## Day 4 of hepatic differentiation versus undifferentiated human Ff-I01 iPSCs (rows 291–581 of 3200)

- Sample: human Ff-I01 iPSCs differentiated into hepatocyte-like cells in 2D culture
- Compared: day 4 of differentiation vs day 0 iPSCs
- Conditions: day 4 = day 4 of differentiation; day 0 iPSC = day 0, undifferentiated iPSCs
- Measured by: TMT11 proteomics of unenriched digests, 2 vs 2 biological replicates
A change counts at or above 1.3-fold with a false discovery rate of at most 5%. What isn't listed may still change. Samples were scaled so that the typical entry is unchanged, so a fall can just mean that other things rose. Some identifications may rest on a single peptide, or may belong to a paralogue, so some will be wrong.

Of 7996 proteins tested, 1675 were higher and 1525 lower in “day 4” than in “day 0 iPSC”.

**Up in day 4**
Platelet-derived growth factor receptor alpha (PDGFRA): 5.5×, 2/2 agree, q=0.01; Cyclin-dependent kinase 6 (CDK6): 5.5×, 2/2 agree, q=0.001; Cadherin EGF LAG seven-pass G-type receptor 3 (CELSR3): 5.5×, 2/2 agree, q=0.01; Zinc finger protein 737 (ZNF737): 5.5×, 2/2 agree, q=0.003; N-acylglucosamine 2-epimerase (RENBP): 5.4×, 2/2 agree, q=0.002; Cathepsin L2 (CTSV): 5.4×, 2/2 agree, q=0.0009; Keratin, type II cytoskeletal 8 (KRT8): 5.4×, 2/2 agree, q=0.0009; GMP reductase 1 (GMPR): 5.4×, 2/2 agree, q=0.006; Frizzled-8 (FZD8): 5.3×, 2/2 agree, q=0.008; DNA polymerase delta subunit 4 (POLD4): 5.3×, 2/2 agree, q=0.005.
Receptor tyrosine-protein kinase erbB-4 (ERBB4): 5.3×, 2/2 agree, q=0.003; Prolyl 4-hydroxylase subunit alpha-2 (P4HA2): 5.2×, 2/2 agree, q=0.002; Plakophilin-2 (PKP2): 5.2×, 2/2 agree, q=0.0009; ATP-binding cassette sub-family C member 4 (ABCC4): 5.2×, 2/2 agree, q=0.001; Prostaglandin reductase 1 (PTGR1): 5.1×, 2/2 agree, q=0.0009; Receptor protein-tyrosine kinase (MERTK): 5.1×, 2/2 agree, q=0.001; Epidermal growth factor-like protein 7 (EGFL7): 5.1×, 2/2 agree, q=0.002; Paralemmin-1 (PALM): 5.1×, 2/2 agree, q=0.002; G/T mismatch-specific thymine DNA glycosylase (TDG): 5.1×, 2/2 agree, q=0.001; Peroxisomal bifunctional enzyme (EHHADH): 5×, 2/2 agree, q=0.002.
Protein THEM6 (THEM6): 5×, 2/2 agree, q=0.002; Frizzled-7 (FZD7): 5×, 2/2 agree, q=0.002; Ras-associating and dilute domain-containing protein (RADIL): 4.9×, 2/2 agree, q=0.003; Tetratricopeptide repeat protein 39B (TTC39B): 4.9×, 2/2 agree, q=0.002; Formin-2 (FMN2): 4.9×, 2/2 agree, q=0.01; Glucose-6-phosphate exchanger SLC37A4 (SLC37A4): 4.8×, 2/2 agree, q=0.001; Delta(24)-sterol reductase (DHCR24): 4.8×, 2/2 agree, q=0.001; Protein unc-93 homolog B1 (UNC93B1): 4.8×, 2/2 agree, q=0.003; Ubiquitin-associated protein 2 (UBAP2): 4.8×, 2/2 agree, q=0.001; Cytoplasmic dynein 1 intermediate chain 1 (DYNC1I1): 4.8×, 2/2 agree, q=0.003.
Very long chain fatty acid elongase 1 (ELOVL1): 4.8×, 2/2 agree, q=0.003; Krueppel-like factor 8 (KLF8): 4.8×, 2/2 agree, q=0.003; Death-associated protein 1 (DAP): 4.7×, 2/2 agree, q=0.004; DnaJ homolog subfamily C member 1 (DNAJC1): 4.7×, 2/2 agree, q=0.001; Ras-related protein Rab-17 (RAB17): 4.7×, 2/2 agree, q=0.001; Phosphatidylinositol-3-phosphatase SAC1 (SACM1L): 4.7×, 2/2 agree, q=0.0009; Homeobox protein Meis1 (MEIS1): 4.7×, 2/2 agree, q=0.005; Bone morphogenetic protein receptor type-2 (BMPR2): 4.6×, 2/2 agree, q=0.01; Phosphatidate phosphatase LPIN1 (LPIN1): 4.6×, 2/2 agree, q=0.006; Ras-related protein Rab-20 (RAB20): 4.6×, 2/2 agree, q=0.006.
ATP-binding cassette sub-family D member 1 (ABCD1): 4.6×, 2/2 agree, q=0.003; Glypican-3 (GPC3): 4.6×, 2/2 agree, q=0.01; Long-chain-fatty-acid--CoA ligase 1 (ACSL1): 4.6×, 2/2 agree, q=0.002; 1-acylglycerol-3-phosphate O-acyltransferase PNPLA3 (PNPLA3): 4.6×, 2/2 agree, q=0.006; Arylsulfatase E (ARSE): 4.6×, 2/2 agree, q=0.002; Atlastin-2 (ATL2): 4.5×, 2/2 agree, q=0.001; Delta(14)-sterol reductase LBR (LBR): 4.5×, 2/2 agree, q=0.001; SH3 domain-binding glutamic acid-rich protein (SH3BGR): 4.5×, 2/2 agree, q=0.002; Angiopoietin-1 (ANGPT1): 4.5×, 2/2 agree, q=0.02; Phospholipid scramblase 1 (PLSCR1): 4.5×, 2/2 agree, q=0.002.
Golgi-associated plant pathogenesis-related protein 1 (GLIPR2): 4.5×, 2/2 agree, q=0.001; Carbohydrate sulfotransferase 3 (CHST3): 4.4×, 2/2 agree, q=0.003; Transmembrane and coiled-coil domains protein 3 (TMCC3): 4.4×, 2/2 agree, q=0.003; Chromobox protein homolog 8 (CBX8): 4.4×, 2/2 agree, q=0.004; Selenoprotein S (SELS): 4.4×, 2/2 agree, q=0.001; Cadherin-2 (CDH2): 4.4×, 2/2 agree, q=0.002; Limb region 1 protein homolog (LMBR1): 4.4×, 2/2 agree, q=0.004; Follistatin (FST): 4.4×, 2/2 agree, q=0.003; Tumor suppressor candidate 3 (TUSC3): 4.3×, 2/2 agree, q=0.002; Ectonucleoside triphosphate diphosphohydrolase 7 (ENTPD7): 4.3×, 2/2 agree, q=0.007.
Neuromedin-U (NMU): 4.3×, 2/2 agree, q=0.005; Serine/threonine-protein kinase RIO3 (RIOK3): 4.3×, 2/2 agree, q=0.003; Syndecan-4 (SDC4): 4.3×, 2/2 agree, q=0.002; UDP-N-acetylhexosamine pyrophosphorylase-like protein 1 (UAP1L1): 4.2×, 2/2 agree, q=0.003; Thymidine phosphorylase (TYMP): 4.2×, 2/2 agree, q=0.007; Filamin-B (FLNB): 4.2×, 2/2 agree, q=0.001; Translocation protein SEC62 (SEC62): 4.2×, 2/2 agree, q=0.004; Cellular retinoic acid-binding protein 2 (CRABP2): 4.2×, 2/2 agree, q=0.001; Collagen alpha-1(I) chain (COL1A1): 4.1×, 2/2 agree, q=0.002; Folate receptor alpha (FOLR1): 4.1×, 2/2 agree, q=0.005.
Prolyl 4-hydroxylase subunit alpha-1 (P4HA1): 4.1×, 2/2 agree, q=0.006; Protein disulfide isomerase CRELD1 (CRELD1): 4.1×, 2/2 agree, q=0.001; B-cell receptor-associated protein 31 (BCAP31): 4.1×, 2/2 agree, q=0.001; Monoacylglycerol lipase ABHD6 (ABHD6): 4.1×, 2/2 agree, q=0.005; Proline-rich protein 3 (PRR3): 4.1×, 2/2 agree, q=0.005; Ubiquitin carboxyl-terminal hydrolase 2 (USP2): 4.1×, 2/2 agree, q=0.004; Peptidyl-prolyl cis-trans isomerase C (PPIC): 4.1×, 2/2 agree, q=0.002; ADP-ribosylation factor-like protein 6-interacting protein 6 (ARL6IP6): 4.1×, 2/2 agree, q=0.004; Dolichyl-diphosphooligosaccharide--protein glycosyltransferase subunit KCP2 (KRTCAP2): 4.1×, 2/2 agree, q=0.004; Transducin beta-like protein 2 (TBL2): 4×, 2/2 agree, q=0.001.
Protein S100-A10 (S100A10): 4×, 2/2 agree, q=0.001; Urokinase plasminogen activator surface receptor (PLAUR): 4×, 2/2 agree, q=0.005; Dolichyl-diphosphooligosaccharide--protein glycosyltransferase subunit STT3B (STT3B): 4×, 2/2 agree, q=0.001; Uridine phosphorylase 1 (UPP1): 4×, 2/2 agree, q=0.002; Protein sprouty homolog 4 (SPRY4): 4×, 2/2 agree, q=0.004; Transmembrane and ubiquitin-like domain-containing protein 1 (TMUB1): 4×, 2/2 agree, q=0.003; Endothelial lipase (LIPG): 4×, 2/2 agree, q=0.005; Multidrug and toxin extrusion protein 1 (SLC47A1): 4×, 2/2 agree, q=0.009; Leucine-rich repeat-containing protein 59 (LRRC59): 4×, 2/2 agree, q=0.002; Rho-related GTP-binding protein RhoC (RHOC): 4×, 2/2 agree, q=0.002.
Membrane-bound acylglycerophosphatidylinositol O-acyltransferase MBOAT7 (MBOAT7): 4×, 2/2 agree, q=0.002; Tumor protein p53-inducible protein 11 (TP53I11): 4×, 2/2 agree, q=0.002; Protein NDRG4 (NDRG4): 4×, 2/2 agree, q=0.005; Aldehyde dehydrogenase family 3 member A2 (ALDH3A2): 3.9×, 2/2 agree, q=0.002; Protein-tyrosine sulfotransferase 1 (TPST1): 3.9×, 2/2 agree, q=0.002; Rho GTPase-activating protein 29 (ARHGAP29): 3.9×, 2/2 agree, q=0.004; GPI ethanolamine phosphate transferase 1 (PIGN): 3.9×, 2/2 agree, q=0.003; DNA ligase 4 (LIG4): 3.9×, 2/2 agree, q=0.003; Nucleolar protein 3 (NOL3): 3.9×, 2/2 agree, q=0.004; PDZ domain-containing protein GIPC3 (GIPC3): 3.9×, 2/2 agree, q=0.005.
Integrin alpha-5 (ITGA5): 3.9×, 2/2 agree, q=0.002; Peroxisomal acyl-coenzyme A oxidase 1 (ACOX1): 3.9×, 2/2 agree, q=0.002; Transmembrane protein 43 (TMEM43): 3.9×, 2/2 agree, q=0.001; Protein O-mannosyl-transferase TMTC3 (TMTC3): 3.9×, 2/2 agree, q=0.001; Fermitin family homolog 2 (FERMT2): 3.9×, 2/2 agree, q=0.001; Insulin (INS): 3.9×, 2/2 agree, q=0.002; Hepatocyte nuclear factor 4-alpha (HNF4A): 3.9×, 2/2 agree, q=0.02; Keratin, type I cytoskeletal 18 (KRT18): 3.9×, 2/2 agree, q=0.002; Disintegrin and metalloproteinase domain-containing protein 19 (ADAM19): 3.9×, 2/2 agree, q=0.005; Sterol 26-hydroxylase, mitochondrial (CYP27A1): 3.8×, 2/2 agree, q=0.001.
Vimentin (VIM): 3.8×, 2/2 agree, q=0.002; Desmocollin-2 (DSC2): 3.8×, 2/2 agree, q=0.002; Dolichyl-diphosphooligosaccharide--protein glycosyltransferase subunit 1 (RPN1): 3.8×, 2/2 agree, q=0.001; Phosphatidylcholine transfer protein (PCTP): 3.8×, 2/2 agree, q=0.002; Tubulin beta-2A chain (TUBB2A): 3.8×, 2/2 agree, q=0.002; Desmoplakin (DSP): 3.8×, 2/2 agree, q=0.001; Intercellular adhesion molecule 1 (ICAM1): 3.8×, 2/2 agree, q=0.001; Growth/differentiation factor 15 (GDF15): 3.8×, 2/2 agree, q=0.008; Transcriptional activator protein Pur-alpha (PURA): 3.8×, 2/2 agree, q=0.002; Mechanosensitive cation channel TMEM63A (TMEM63A): 3.8×, 2/2 agree, q=0.002.
Ephrin type-B receptor 3 (EPHB3): 3.8×, 2/2 agree, q=0.002; Voltage-gated monoatomic cation channel TMEM109 (TMEM109): 3.8×, 2/2 agree, q=0.002; Vang-like protein 1 (VANGL1): 3.8×, 2/2 agree, q=0.002; All-trans-retinol 13,14-reductase (RETSAT): 3.7×, 2/2 agree, q=0.006; Receptor expression-enhancing protein 6 (REEP6): 3.7×, 2/2 agree, q=0.003; SUN domain-containing ossification factor (SUCO): 3.7×, 2/2 agree, q=0.002; Calcium load-activated calcium channel (TMCO1): 3.7×, 2/2 agree, q=0.002; VPS10 domain-containing receptor SorCS1 (SORCS1): 3.7×, 2/2 agree, q=0.005; UPF0577 protein KIAA1324-like (KIAA1324L): 3.7×, 2/2 agree, q=0.002; Selenoprotein K (SELK): 3.7×, 2/2 agree, q=0.003.
Alpha-(1,6)-fucosyltransferase (FUT8): 3.7×, 2/2 agree, q=0.001; Lysine-specific demethylase 4B (KDM4B): 3.6×, 2/2 agree, q=0.003; Calnexin (CANX): 3.6×, 2/2 agree, q=0.001; Protein transport protein Sec61 subunit alpha isoform 1 (SEC61A1): 3.6×, 2/2 agree, q=0.002; Protein transport protein Sec61 subunit beta (SEC61B): 3.6×, 2/2 agree, q=0.002; Parathymosin (PTMS): 3.6×, 2/2 agree, q=0.004; Glutaminase kidney isoform, mitochondrial (GLS): 3.6×, 2/2 agree, q=0.001; Prelamin-A/C (LMNA): 3.6×, 2/2 agree, q=0.002; Sal-like protein 4 (SALL4): 3.6×, 2/2 agree, q=0.002; Dolichyl-phosphate beta-glucosyltransferase (ALG5): 3.6×, 2/2 agree, q=0.002.
Transmembrane protein 87B (TMEM87B): 3.6×, 2/2 agree, q=0.002; Beta-1,4-galactosyltransferase 5 (B4GALT5): 3.6×, 2/2 agree, q=0.006; Angiopoietin-related protein 2 (ANGPTL2): 3.6×, 2/2 agree, q=0.004; Signal peptide peptidase (HM13): 3.6×, 2/2 agree, q=0.002; Fibronectin type III domain-containing protein 3B (FNDC3B): 3.6×, 2/2 agree, q=0.001; 5'-nucleotidase domain-containing protein 3 (NT5DC3): 3.6×, 2/2 agree, q=0.002.

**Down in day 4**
E3 ubiquitin-protein ligase RAD18 (RAD18): 3.1×, 2/2 agree, q=0.01; Ribonucleoside-diphosphate reductase large subunit (RRM1): 3.1×, 2/2 agree, q=0.002; Integrin alpha-2 (ITGA2): 3.1×, 2/2 agree, q=0.005; TRAF2 and NCK-interacting protein kinase (TNIK): 3.1×, 2/2 agree, q=0.002; Neuron navigator 1 (NAV1): 3.1×, 2/2 agree, q=0.002; TBC1 domain family member 4 (TBC1D4): 3.1×, 2/2 agree, q=0.002; Uracil-DNA glycosylase (UNG): 3.1×, 2/2 agree, q=0.003; Microtubule-associated protein RP/EB family member 2 (MAPRE2): 3.1×, 2/2 agree, q=0.003; Lymphokine-activated killer T-cell-originated protein kinase (PBK): 3×, 2/2 agree, q=0.002; Glutamine--fructose-6-phosphate aminotransferase [isomerizing] 2 (GFPT2): 3×, 2/2 agree, q=0.002; Kelch-like ECH-associated protein 1 (KEAP1): 3×, 2/2 agree, q=0.002; Serine/threonine-protein kinase PAK 1 (PAK1): 3×, 2/2 agree, q=0.002.
Serine/threonine-protein kinase ULK3 (ULK3): 3×, 2/2 agree, q=0.005; Olfactomedin-like protein 3 (OLFML3): 3×, 2/2 agree, q=0.02; Kinesin-like protein KIF18A (KIF18A): 3×, 2/2 agree, q=0.02; Protein LCHN (KIAA1147): 3×, 2/2 agree, q=0.007; WD repeat-containing protein 62 (WDR62): 3×, 2/2 agree, q=0.006; Kinetochore protein NDC80 homolog (NDC80): 2.9×, 2/2 agree, q=0.005; SH3 and multiple ankyrin repeat domains protein 2 (SHANK2): 2.9×, 2/2 agree, q=0.003; Plasma protease C1 inhibitor (SERPING1): 2.9×, 2/2 agree, q=0.004; Angio-associated migratory cell protein (AAMP): 2.9×, 2/2 agree, q=0.01; RNA-binding protein with multiple splicing (RBPMS): 2.9×, 2/2 agree, q=0.002; Anoctamin (ANO1): 2.9×, 2/2 agree, q=0.01; Microtubule actin crosslinking factor 1 (MACF1): 2.9×, 2/2 agree, q=0.003.
DNA polymerase epsilon subunit 2 (POLE2): 2.9×, 2/2 agree, q=0.003; Pericentriolar material 1 protein (PCM1): 2.9×, 2/2 agree, q=0.003; Galectin (LGALS8): 2.9×, 2/2 agree, q=0.006; Bifunctional epoxide hydrolase 2 (EPHX2): 2.9×, 2/2 agree, q=0.006; Lysosomal acid lipase/cholesteryl ester hydrolase (LIPA): 2.9×, 2/2 agree, q=0.002; Protein Niban 1 (NIBAN1): 2.9×, 2/2 agree, q=0.006; Bifunctional 3'-5' exonuclease/ATP-dependent helicase WRN (WRN): 2.9×, 2/2 agree, q=0.002; Protein mono-ADP-ribosyltransferase PARP14 (PARP14): 2.9×, 2/2 agree, q=0.004; Guanine nucleotide-binding protein G(I)/G(S)/G(O) subunit gamma-4 (GNG4): 2.9×, 2/2 agree, q=0.004; Clusterin (CLU): 2.9×, 2/2 agree, q=0.01; Anthrax toxin receptor 1 (ANTXR1): 2.8×, 2/2 agree, q=0.01; Putative E3 ubiquitin-protein ligase UBR7 (UBR7): 2.8×, 2/2 agree, q=0.004.
Beta/gamma crystallin domain-containing protein 1 (CRYBG1): 2.8×, 2/2 agree, q=0.007; Forkhead box protein O1 (FOXO1): 2.8×, 2/2 agree, q=0.02; Neuroepithelial cell-transforming gene 1 protein (NET1): 2.8×, 2/2 agree, q=0.02; 60S ribosomal protein L22-like 1 (RPL22L1): 2.8×, 2/2 agree, q=0.004; Protein DOP1B (DOP1B): 2.8×, 2/2 agree, q=0.008; Kinesin-like protein KIF20B (KIF20B): 2.8×, 2/2 agree, q=0.006; PCNA-associated factor (KIAA0101): 2.8×, 2/2 agree, q=0.05; DNA polymerase epsilon subunit 4 (POLE4): 2.8×, 2/2 agree, q=0.003; Lambda-crystallin homolog (CRYL1): 2.8×, 2/2 agree, q=0.03; WD repeat and HMG-box DNA-binding protein 1 (WDHD1): 2.8×, 2/2 agree, q=0.002; Quinone oxidoreductase PIG3 (TP53I3): 2.8×, 2/2 agree, q=0.002; cAMP-dependent protein kinase type I-beta regulatory subunit (PRKAR1B): 2.8×, 2/2 agree, q=0.007.
Cytochrome b-c1 complex subunit 10 (UQCR11): 2.8×, 2/2 agree, q=0.008; Caspase-6 (CASP6): 2.8×, 2/2 agree, q=0.002; Spindle and kinetochore-associated protein 3 (SKA3): 2.8×, 2/2 agree, q=0.007; Spindle and kinetochore-associated protein 2 (SKA2): 2.8×, 2/2 agree, q=0.008; Serine/threonine-protein kinase Chk1 (CHEK1): 2.8×, 2/2 agree, q=0.005; Methylcrotonoyl-CoA carboxylase beta chain, mitochondrial (MCCC2): 2.8×, 2/2 agree, q=0.002; cAMP-dependent protein kinase type II-beta regulatory subunit (PRKAR2B): 2.8×, 2/2 agree, q=0.003; Synaptic vesicle glycoprotein 2A (SV2A): 2.8×, 2/2 agree, q=0.003; Outer kinetochore KNL1 complex subunit KNL1 (KNL1): 2.8×, 2/2 agree, q=0.01; N-myc proto-oncogene protein (MYCN): 2.7×, 2/2 agree, q=0.01; Transcription intermediary factor 1-alpha (TRIM24): 2.7×, 2/2 agree, q=0.004; Acyl-coenzyme A synthetase ACSM3, mitochondrial (ACSM3): 2.7×, 2/2 agree, q=0.008.
Transcription elongation factor A protein-like 2 (TCEAL2): 2.7×, 2/2 agree, q=0.008; DNA polymerase alpha subunit B (POLA2): 2.7×, 2/2 agree, q=0.004; Ribose-phosphate pyrophosphokinase 2 (PRPS2): 2.7×, 2/2 agree, q=0.002; Beta-citrylglutamate synthase B (RIMKLB): 2.7×, 2/2 agree, q=0.02; Adapter SH3BGRL (SH3BGRL): 2.7×, 2/2 agree, q=0.002; Kinetochore protein Nuf2 (NUF2): 2.7×, 2/2 agree, q=0.003; Carbonic anhydrase 14 (CA14): 2.7×, 2/2 agree, q=0.008; Equilibrative nucleoside transporter 1 (SLC29A1): 2.7×, 2/2 agree, q=0.003; Girdin (CCDC88A): 2.7×, 2/2 agree, q=0.002; Protein phosphatase 1 regulatory subunit 1A (PPP1R1A): 2.7×, 2/2 agree, q=0.01; Phytanoyl-CoA dioxygenase, peroxisomal (PHYH): 2.7×, 2/2 agree, q=0.003; Galectin-3-binding protein (LGALS3BP): 2.7×, 2/2 agree, q=0.003.
Exonuclease 1 (EXO1): 2.7×, 2/2 agree, q=0.03; Delta-1-pyrroline-5-carboxylate dehydrogenase, mitochondrial (ALDH4A1): 2.6×, 2/2 agree, q=0.003; Targeting protein for Xklp2 (TPX2): 2.6×, 2/2 agree, q=0.04; RNA-binding protein Nova-1 (NOVA1): 2.6×, 2/2 agree, q=0.003; Prostaglandin reductase 2 (PTGR2): 2.6×, 2/2 agree, q=0.002; Enoyl-CoA delta isomerase 2 (ECI2): 2.6×, 2/2 agree, q=0.002; Rho guanine nucleotide exchange factor 26 (ARHGEF26): 2.6×, 2/2 agree, q=0.03; Inactive tyrosine-protein kinase transmembrane receptor ROR1 (ROR1): 2.6×, 2/2 agree, q=0.002; Paraneoplastic antigen-like protein 8A (PNMA8A): 2.6×, 2/2 agree, q=0.02; Polyhomeotic-like protein 1 (PHC1): 2.6×, 2/2 agree, q=0.003; Zinc finger protein 462 (ZNF462): 2.6×, 2/2 agree, q=0.003; Pleckstrin homology-like domain family B member 1 (PHLDB1): 2.6×, 2/2 agree, q=0.003.
Fatty acid-binding protein, heart (FABP3): 2.6×, 2/2 agree, q=0.005; BH3-interacting domain death agonist (BID): 2.6×, 2/2 agree, q=0.007; DNA replication licensing factor MCM2 (MCM2): 2.6×, 2/2 agree, q=0.002; Histone chaperone ASF1B (ASF1B): 2.6×, 2/2 agree, q=0.01; Selenide, water dikinase 1 (SEPHS1): 2.6×, 2/2 agree, q=0.002; Cysteine and glycine-rich protein 2 (CSRP2): 2.6×, 2/2 agree, q=0.004; DNA replication licensing factor MCM6 (MCM6): 2.6×, 2/2 agree, q=0.002; Dyslexia-associated protein KIAA0319-like protein (KIAA0319L): 2.6×, 2/2 agree, q=0.004; F-box only protein 21 (FBXO21): 2.6×, 2/2 agree, q=0.01; S-adenosylhomocysteine hydrolase-like protein 1 (AHCYL1): 2.6×, 2/2 agree, q=0.002; Centromere protein K (CENPK): 2.6×, 2/2 agree, q=0.004; DNA replication licensing factor MCM7 (MCM7): 2.6×, 2/2 agree, q=0.002.
HIRA-interacting protein 3 (HIRIP3): 2.6×, 2/2 agree, q=0.006; Gamma-aminobutyric acid receptor subunit beta-3 (GABRB3): 2.5×, 2/2 agree, q=0.009; SKA complex subunit 1 (SKA1): 2.5×, 2/2 agree, q=0.01; Isobutyryl-CoA dehydrogenase, mitochondrial (ACAD8): 2.5×, 2/2 agree, q=0.003; Neurolysin, mitochondrial (NLN): 2.5×, 2/2 agree, q=0.002; Pleckstrin homology domain-containing family G member 4B (PLEKHG4B): 2.5×, 2/2 agree, q=0.01; Ski oncogene (SKI): 2.5×, 2/2 agree, q=0.02; Membrane-associated guanylate kinase, WW and PDZ domain-containing protein 1 (MAGI1): 2.5×, 2/2 agree, q=0.002; Kaptin (KPTN): 2.5×, 2/2 agree, q=0.007; DNA replication licensing factor MCM4 (MCM4): 2.5×, 2/2 agree, q=0.002; Thiosulfate sulfurtransferase (TST): 2.5×, 2/2 agree, q=0.002; Phytanoyl-CoA dioxygenase domain-containing protein 1 (PHYHD1): 2.5×, 2/2 agree, q=0.007.
Adenylosuccinate synthetase isozyme 2 (ADSS2): 2.5×, 2/2 agree, q=0.003; Kinetochore protein Spc24 (SPC24): 2.5×, 2/2 agree, q=0.003; Methionine synthase (MTR): 2.5×, 2/2 agree, q=0.002; PRKC apoptosis WT1 regulator protein (PAWR): 2.5×, 2/2 agree, q=0.003; Phospholysine phosphohistidine inorganic pyrophosphate phosphatase (LHPP): 2.5×, 2/2 agree, q=0.003; JmjC domain-containing protein 8 (JMJD8): 2.5×, 2/2 agree, q=0.01; Peptidyl-prolyl cis-trans isomerase FKBP1B (FKBP1B): 2.5×, 2/2 agree, q=0.008; CCN family member 2 (CCN2): 2.5×, 2/2 agree, q=0.006; Gasdermin-D (GSDMD): 2.5×, 2/2 agree, q=0.005; Protein RCC2 (RCC2): 2.5×, 2/2 agree, q=0.003; Thioredoxin-interacting protein (TXNIP): 2.5×, 2/2 agree, q=0.008; Cell division cycle 7-related protein kinase (CDC7): 2.5×, 2/2 agree, q=0.03.
Phosphatidylinositol 5-phosphate 4-kinase type-2 alpha (PIP4K2A): 2.5×, 2/2 agree, q=0.005; Methyltransferase-like protein 7A (METTL7A): 2.5×, 2/2 agree, q=0.003; Neutral amino acid transporter B(0) (SLC1A5): 2.5×, 2/2 agree, q=0.003; Neurobeachin (NBEA): 2.5×, 2/2 agree, q=0.003; Ras-related protein Rab-19 (RAB19): 2.5×, 2/2 agree, q=0.005; NAD(P)H oxidoreductase RTN4IP1, mitochondrial (RTN4IP1): 2.5×, 2/2 agree, q=0.002; Histone-lysine N-methyltransferase EHMT1 (EHMT1): 2.5×, 2/2 agree, q=0.005; Protein smoothened (SMO): 2.5×, 2/2 agree, q=0.04; Coiled-coil domain-containing protein 61 (CCDC61): 2.5×, 2/2 agree, q=0.01; BRCA1-associated RING domain protein 1 (BARD1): 2.5×, 2/2 agree, q=0.01; Hyaluronan mediated motility receptor (HMMR): 2.5×, 2/2 agree, q=0.03; GPN-loop GTPase 3 (GPN3): 2.5×, 2/2 agree, q=0.005.
Dystrobrevin beta (DTNB): 2.5×, 2/2 agree, q=0.009; Plexin-D1 (PLXND1): 2.5×, 2/2 agree, q=0.01; Trafficking protein particle complex subunit 6A (TRAPPC6A): 2.5×, 2/2 agree, q=0.003; Sperm-associated antigen 5 (SPAG5): 2.5×, 2/2 agree, q=0.01; Arsenite methyltransferase (AS3MT): 2.5×, 2/2 agree, q=0.002; G-protein coupled receptor family C group 5 member B (GPRC5B): 2.5×, 2/2 agree, q=0.007; Receptor tyrosine-protein kinase erbB-2 (ERBB2): 2.4×, 2/2 agree, q=0.01; DNA replication licensing factor MCM3 (MCM3): 2.4×, 2/2 agree, q=0.002; Activating transcription factor 7-interacting protein 1 (ATF7IP): 2.4×, 2/2 agree, q=0.01; Pyruvate dehydrogenase phosphatase regulatory subunit, mitochondrial (PDPR): 2.4×, 2/2 agree, q=0.007; Serine/threonine-protein kinase greatwall (MASTL): 2.4×, 2/2 agree, q=0.01; Testis development-related protein (TDRP): 2.4×, 2/2 agree, q=0.005.
Actin-binding LIM protein 1 (ABLIM1): 2.4×, 2/2 agree, q=0.01.